TKTL1, Transketolase, Gallus gallus

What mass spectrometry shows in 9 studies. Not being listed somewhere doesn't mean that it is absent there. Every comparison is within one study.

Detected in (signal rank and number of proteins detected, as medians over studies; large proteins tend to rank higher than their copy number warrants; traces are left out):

  midbrain	#81 of 5800 (1 study)
  DT40 cells	#98 of 4100 (1 study)
  embryonic fibroblasts	#88 of 2300 (1 study)
  bursa of Fabricius (Gallus gallus with Reticuloendotheliosis virus)	#190 of 5600 (1 study)
  chondrogenic micromass culture	#220 of 5900 (1 study)
  liver	#240 of 5300 (1 study)
  brain	#270 of 6300 (1 study)
  blood plasma	#400 of 660 (1 study)

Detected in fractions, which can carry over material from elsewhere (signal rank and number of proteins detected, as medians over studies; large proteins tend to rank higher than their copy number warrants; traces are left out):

  DT40 cells, chromatin	#140 of 4200 (1 study)

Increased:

  day 15 vs day 1 of chondrogenic culture, in chondrogenic micromass cultures from chicken embryonic limb bud chondroprogenitor cells: 3.2× (n=3)
  day 6 vs day 1 of chondrogenic culture, in chondrogenic micromass cultures from chicken embryonic limb bud chondroprogenitor cells: 2× (n=3)

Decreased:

  resilient vs susceptible birds, 48 h after H7N1 HPAIV infection, in blood plasma of Ross 308 broiler chickens: 3.1× (n=2)

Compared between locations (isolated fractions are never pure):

  migrasomes (collagen) vs cell body, in Gallus gallus embryo cells: 2× lower (n=3)
  migrasomes (trypsin) vs cell body, in Gallus gallus embryo cells: 2× lower (n=2)